Oryza sativa Os01g0647100 (ADP,ATP carrier protein)

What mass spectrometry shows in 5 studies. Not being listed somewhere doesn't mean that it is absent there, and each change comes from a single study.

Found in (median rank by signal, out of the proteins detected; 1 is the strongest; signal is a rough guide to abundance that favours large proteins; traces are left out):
  cultured cells [no. 840 of 1900 (1 study)]
  seed [no. 2400 of 6000 (1 study)]
  leaf [no. 3600 of 7700 (4 studies, 2700 to 7100)]